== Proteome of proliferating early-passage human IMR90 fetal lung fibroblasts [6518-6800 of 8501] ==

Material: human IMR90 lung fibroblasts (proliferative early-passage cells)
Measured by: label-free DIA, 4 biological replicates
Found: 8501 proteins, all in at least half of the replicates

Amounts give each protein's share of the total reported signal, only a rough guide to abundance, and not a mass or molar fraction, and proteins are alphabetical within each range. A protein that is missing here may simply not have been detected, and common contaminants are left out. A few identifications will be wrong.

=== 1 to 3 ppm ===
ACAD10 (Acyl-CoA dehydrogenase family member 10)
ACOT11 (Acyl-coenzyme A thioesterase 11)
ACTR5 (Actin-related protein 5)
ADGRG1 (Adhesion G-protein coupled receptor G1)
AEBP2 (Zinc finger protein AEBP2)
AGFG2 (Arf-GAP domain and FG repeat-containing protein 2)
AHDC1 (Transcription factor Gibbin)
AHR (Aryl hydrocarbon receptor)
ALKBH6 (Probable RNA/DNA demethylase ALKBH6)
ALS2 (Alsin)
ANGPTL2 (Angiopoietin-related protein 2)
ANKRD11 (Ankyrin repeat domain-containing protein 11)
ANKRD13D (Ankyrin repeat domain-containing protein 13D)
APOBEC3F (DNA dC->dU-editing enzyme APOBEC-3F)
AREL1 (Apoptosis-resistant E3 ubiquitin protein ligase 1)
ARL4C (ADP-ribosylation factor-like protein 4C)
ASAP3 (Arf-GAP with SH3 domain, ANK repeat and PH domain-containing protein 3)
ASPM (Abnormal spindle-like microcephaly-associated protein)
ASXL1 (Polycomb group protein ASXL1)
ATF6 (Cyclic AMP-dependent transcription factor ATF-6 alpha)
ATG2A (Autophagy-related protein 2 homolog A)
B4GALT3 (Beta-1,4-galactosyltransferase 3)
BANP (Protein BANP)
BAP1 (Ubiquitin carboxyl-terminal hydrolase BAP1)
BDKRB2 (B2 bradykinin receptor)
BICC1 (Protein bicaudal C homolog 1)
BIRC5 (Baculoviral IAP repeat-containing protein 5)
BLOC1S1 (Biogenesis of lysosome-related organelles complex 1 subunit 1)
BLOC1S5 (Biogenesis of lysosome-related organelles complex 1 subunit 5)
BMPR1A (Bone morphogenetic protein receptor type-1A)
BNIP3L (BCL2/adenovirus E1B 19 kDa protein-interacting protein 3-like)
BOLA3 (BolA-like protein 3)
BORCS7 (BLOC-1-related complex subunit 7)
BRPF1 (Peregrin)
C2CD2L (Phospholipid transfer protein C2CD2L)
C2orf69 (Mitochondrial protein C2orf69)
C5orf24 (UPF0461 protein C5orf24)
C8orf82 (UPF0598 protein C8orf82)
CAAP1 (Caspase activity and apoptosis inhibitor 1)
CACNB3 (Voltage-dependent L-type calcium channel subunit beta-3)
CBLL1 (E3 ubiquitin-protein ligase Hakai)
CCDC117 (Coiled-coil domain-containing protein 117)
CCDC12 (Coiled-coil domain-containing protein 12)
CCDC8 (Coiled-coil domain containing 8)
CCNC (Cyclin-C)
CD274 (Programmed cell death 1 ligand 1)
CDC25C (M-phase inducer phosphatase 3)
CDC37L1 (Hsp90 co-chaperone Cdc37-like 1)
CDCP1 (CUB domain-containing protein 1)
CDK8 (Cyclin-dependent kinase 8)
CEBPZOS (Protein CEBPZOS)
CEMIP (Cell migration-inducing and hyaluronan-binding protein)
CENPI (Centromere protein I)
CEP76 (Centrosomal protein of 76 kDa)
CES2 (Cocaine esterase)
CFAP36 (Cilia- and flagella-associated protein 36)
CHST12 (Carbohydrate sulfotransferase 12)
CIAO3 (Cytosolic iron-sulfur assembly component 3)
CIBAR1 (CBY1-interacting BAR domain-containing protein 1)
CIC (Protein capicua homolog)
CLEC14A (C-type lectin domain family 14 member A)
CLK2 (Dual specificity protein kinase CLK2)
CLSPN (Claspin)
CNKSR3 (Connector enhancer of kinase suppressor of ras 3)
COA7 (Cytochrome c oxidase assembly factor 7)
COMMD6 (COMM domain-containing protein 6)
COQ8B (Atypical kinase COQ8B, mitochondrial)
CREB3L2 (Cyclic AMP-responsive element-binding protein 3-like protein 2)
CYGB (Cytoglobin)
DDX19B (ATP-dependent RNA helicase DDX19B)
DENND4B (DENN domain-containing protein 4B)
DGCR8 (Microprocessor complex subunit DGCR8)
DGKQ (Diacylglycerol kinase theta)
DGKZ (Diacylglycerol kinase zeta)
DHDDS (Dehydrodolichyl diphosphate synthase complex subunit DHDDS)
DHTKD1 (2-oxoadipate dehydrogenase complex component E1)
DNAL1 (Dynein axonemal light chain 1)
DOCK9 (Dedicator of cytokinesis protein 9)
DSCC1 (Sister chromatid cohesion protein DCC1)
DTNBP1 (Dysbindin)
DTWD2 (tRNA-uridine aminocarboxypropyltransferase 2)
DTX2 (Probable E3 ubiquitin-protein ligase DTX2)
DTX3L (E3 ubiquitin-protein ligase DTX3L)
EAPP (E2F-associated phosphoprotein)
ELFN2 (Protein phosphatase 1 regulatory subunit 29)
ELL (RNA polymerase II elongation factor ELL)
ELL2 (RNA polymerase II elongation factor ELL2)
ENC1 (Ectoderm-neural cortex protein 1)
ESPL1 (Separin)
EVL (Ena/VASP-like protein)
EXTL3 (Exostosin-like 3)
F8A1 (40-kDa huntingtin-associated protein)
FAM133B (Protein FAM133B)
FAM171A1 (Protein FAM171A1)
FAM174A (Membrane protein FAM174A)
FAM193B (Protein FAM193B)
FAM210A (Protein FAM210A)
FDX2 (Ferredoxin-2, mitochondrial)
FGD1 (FYVE, RhoGEF and PH domain-containing protein 1)
FHIP1B (FHF complex subunit HOOK-interacting protein 1B)
FIRRM (FIGNL1-interacting regulator of recombination and mitosis)
FMC1 (Protein FMC1 homolog)
FPGT (Fucose-1-phosphate guanylyltransferase)
FUCA1 (Tissue alpha-L-fucosidase)
GALNT11 (Polypeptide N-acetylgalactosaminyltransferase 11)
GATAD1 (GATA zinc finger domain-containing protein 1)
GCAT (2-amino-3-ketobutyrate coenzyme A ligase, mitochondrial)
GCFC2 (Intron Large complex component GCFC2)
GMNN (Geminin)
GNG2 (Guanine nucleotide-binding protein G(I)/G(S)/G(O) subunit gamma-2)
GPAT3 (Glycerol-3-phosphate acyltransferase 3)
GPRIN1 (G protein-regulated inducer of neurite outgrowth 1)
GSTZ1 (Maleylacetoacetate isomerase)
GTPBP6 (Putative GTP-binding protein 6)
HERPUD2 (Homocysteine-responsive endoplasmic reticulum-resident ubiquitin-like domain member 2 protein)
HFE (Hereditary hemochromatosis protein)
HMCES (Abasic site processing protein HMCES)
HRH1 (Histamine H1 receptor)
HSBP1 (Heat shock factor-binding protein 1)
HSP90AA4P (Putative heat shock protein HSP 90-alpha A4)
INIP (SOSS complex subunit C)
INSR (Insulin receptor)
ITFG2 (KICSTOR complex protein ITFG2)
ITPKC (Inositol-trisphosphate 3-kinase C)
JMJD1C (Probable JmjC domain-containing histone demethylation protein 2C)
KATNB1 (Katanin p80 WD40 repeat-containing subunit B1)
KBTBD6 (Kelch repeat and BTB domain-containing protein 6)
KCTD12 (BTB/POZ domain-containing protein KCTD12)
KDM4A (Lysine-specific demethylase 4A)
KDM4B (Lysine-specific demethylase 4B)
KIF20B (Kinesin-like protein KIF20B)
KLHDC3 (Kelch domain-containing protein 3)
KPTN (KICSTOR complex protein kaptin)
LATS2 (Serine/threonine-protein kinase LATS2)
LCMT2 (tRNA wybutosine-synthesizing protein 4)
LDLRAP1 (Low density lipoprotein receptor adapter protein 1)
LHFPL2 (LHFPL tetraspan subfamily member 2 protein)
LIPE (Hormone-sensitive lipase)
LNX2 (Ligand of Numb protein X 2)
LOXL1 (Lysyl oxidase homolog 1)
LRP6 (Low-density lipoprotein receptor-related protein 6)
LRRC1 (Leucine-rich repeat-containing protein 1)
LUM (Lumican)
MACROD1 (ADP-ribose glycohydrolase MACROD1)
MAFG (Transcription factor MafG)
MAPK7 (Mitogen-activated protein kinase 7)
MAPKBP1 (Mitogen-activated protein kinase-binding protein 1)
MBD4 (Methyl-CpG-binding domain protein 4)
MCL1 (Induced myeloid leukemia cell differentiation protein Mcl-1)
MED30 (Mediator of RNA polymerase II transcription subunit 30)
MIF4GD (MIF4G domain-containing protein)
MIGA1 (Mitoguardin 1)
MMADHC (Cobalamin trafficking protein CblD)
MOCS3 (Adenylyltransferase and sulfurtransferase MOCS3)
MSRB2 (Methionine-R-sulfoxide reductase B2, mitochondrial)
MTERF4 (Transcription termination factor 4, mitochondrial)
MTFMT (Methionyl-tRNA formyltransferase, mitochondrial)
NAAA (N-acylethanolamine-hydrolyzing acid amidase)
NAT1 (Arylamine N-acetyltransferase 1)
NEURL4 (Neuralized-like protein 4)
NFX1 (Transcriptional repressor NF-X1)
NIPA1 (Magnesium transporter NIPA1)
NKAP (NF-kappa-B-activating protein)
NOPCHAP1 (NOP protein chaperone 1)
NPRL3 (GATOR1 complex protein NPRL3)
NR2C2AP (Nuclear receptor 2C2-associated protein)
NRK (Nik-related protein kinase)
NUFIP1 (FMR1-interacting protein NUFIP1)
NUS1 (Dehydrodolichyl diphosphate synthase complex subunit NUS1)
OGFRL1 (Opioid growth factor receptor-like protein 1)
ORC1 (Origin recognition complex subunit 1)
OTUD5 (OTU domain-containing protein 5)
P2RX4 (P2X purinoceptor 4)
PARP12 (Protein mono-ADP-ribosyltransferase PARP12)
PAXIP1 (PAX-interacting protein 1)
PBX2 (Pre-B-cell leukemia transcription factor 2)
PCNX3 (Pecanex-like protein 3)
PHACTR2 (Phosphatase and actin regulator)
PHC3 (Polyhomeotic-like protein 3)
PIAS1 (E3 SUMO-protein ligase PIAS1)
PIAS4 (E3 SUMO-protein ligase PIAS4)
PIK3R3 (Phosphatidylinositol 3-kinase regulatory subunit gamma)
PLAT (Tissue-type plasminogen activator)
PLEKHA6 (Pleckstrin homology domain-containing family A member 6)
PLTP (Phospholipid transfer protein)
PMS2 (Mismatch repair endonuclease PMS2)
POLR2J/POLR2J2/POLR2J3 (DNA-directed RNA polymerase II subunit RPB11-a)
POLR3F (DNA-directed RNA polymerase III subunit RPC6)
PORCN (Protein-serine O-palmitoleoyltransferase porcupine)
POT1 (Protection of telomeres protein 1)
PRKAR2B (cAMP-dependent protein kinase type II-beta regulatory subunit)
PRKX (cAMP-dependent protein kinase catalytic subunit PRKX)
PRSS23 (Serine protease 23)
PSG5 (Pregnancy-specific beta-1-glycoprotein 5)
PSRC1 (Proline/serine-rich coiled-coil protein 1)
PTP4A1 (Protein tyrosine phosphatase type IVA 1)
PTRH1 (Peptidyl-tRNA hydrolase)
PUS3 (tRNA pseudouridine(38/39) synthase)
PXMP4 (Peroxisomal membrane protein 4)
PYGO2 (Pygopus homolog 2)
QSER1 (Glutamine and serine rich 1)
R3HCC1 (R3H and coiled-coil domain-containing protein 1)
RAD9A (Cell cycle checkpoint control protein RAD9A)
RAI1 (Retinoic acid-induced protein 1)
RAMAC (RNA guanine-N7 methyltransferase activating subunit)
RBX1 (E3 ubiquitin-protein ligase RBX1)
RGMB (Repulsive guidance molecule B)
RNASET2 (Ribonuclease T2)
RNF11 (RING finger protein 11)
RNF41 (E3 ubiquitin-protein ligase NRDP1)
RNPC3 (RNA-binding region-containing protein 3)
RPP25 (Ribonuclease P protein subunit p25)
RPS6KB1 (Ribosomal protein S6 kinase beta-1)
RSPRY1 (RING finger and SPRY domain-containing protein 1)
SAYSD1 (SAYSvFN domain-containing protein 1)
SCAI (Protein SCAI)
SENP8 (Sentrin-specific protease 8)
SEPTIN5 (Septin-5)
SESN2 (Sestrin-2)
SGCD (Delta-sarcoglycan)
SIK3 (Serine/threonine-protein kinase SIK3)
SIRT5 (NAD-dependent protein deacylase sirtuin-5, mitochondrial)
SLC12A7 (Solute carrier family 12 member 7)
SLC25A15 (Mitochondrial ornithine transporter 1)
SLC35F5 (Solute carrier family 35 member F5)
SLC38A9 (Neutral amino acid transporter 9)
SLC39A11 (Zinc transporter ZIP11)
SLC41A3 (Solute carrier family 41 member 3)
SOCS2 (Suppressor of cytokine signaling 2)
SP140L (Nuclear body protein SP140-like protein)
SRD5A3 (Polyprenal reductase)
SSBP3 (Single-stranded DNA-binding protein 3)
SSX2IP (Afadin- and alpha-actinin-binding protein)
ST3GAL4 (CMP-N-acetylneuraminate-beta-galactosamide-alpha-2,3-sialyltransferase 4)
STARD10 (START domain-containing protein 10)
STX1B (Syntaxin-1B)
STYX (Serine/threonine/tyrosine-interacting protein)
SZT2 (KICSTOR complex protein SZT2)
TAF12 (Transcription initiation factor TFIID subunit 12)
TAF9B (Transcription initiation factor TFIID subunit 9B)
TASOR2 (Transcription activation suppressor family member 2)
TBCEL (Tubulin-specific chaperone cofactor E-like protein)
TCF20 (Transcription factor 20)
TFPI (Tissue factor pathway inhibitor)
TFPT (TCF3 fusion partner)
THBS3 (Thrombospondin-3)
TMED8 (Protein TMED8)
TMEM131L (Transmembrane protein 131-like)
TMEM161B (Transmembrane protein 161B)
TMEM223 (Transmembrane protein 223)
TMEM51 (Transmembrane protein 51)
TMLHE (Trimethyllysine dioxygenase, mitochondrial)
TRAF7 (E3 ubiquitin-protein ligase TRAF7)
TRIM46 (Tripartite motif-containing protein 46)
TRIM47 (E3 ubiquitin-protein ligase TRIM47)
TRIT1 (tRNA dimethylallyltransferase)
TSC22D1 (TSC22 domain family protein 1)
TSKU (Tsukushi)
TSPAN31 (Tetraspanin-31)
TTC39B (Tetratricopeptide repeat protein 39B)
TXNDC11 (Thioredoxin domain-containing protein 11)
TYW3 (tRNA wybutosine-synthesizing protein 3 homolog)
UNC119 (Protein unc-119 homolog A)
UTP23 (rRNA-processing protein UTP23 homolog)
VPS13B (Intermembrane lipid transfer protein VPS13B)
VPS54 (Vacuolar protein sorting-associated protein 54)
WDCP (WD repeat and coiled-coil-containing protein)
WDR24 (GATOR2 complex protein WDR24)
WDR54 (WD repeat-containing protein 54)
WDR81 (WD repeat-containing protein 81)
WSB2 (WD repeat and SOCS box-containing protein 2)
YIPF2 (Protein YIPF2)
ZBED1 (E3 SUMO-protein ligase ZBED1)
ZBTB11 (Zinc finger and BTB domain-containing protein 11)
ZBTB2 (Zinc finger and BTB domain-containing protein 2)
ZCCHC7 (Zinc finger CCHC domain-containing protein 7)
ZCRB1 (Zinc finger CCHC-type and RNA-binding motif-containing protein 1)
ZDHHC7 (Palmitoyltransferase ZDHHC7)
ZMYM1 (Zinc finger MYM-type protein 1)
ZNF131 (Zinc finger protein 131)
ZNF324 (Zinc finger protein 324A)
ZNF516 (Zinc finger protein 516)
ZNF668 (Zinc finger protein 668)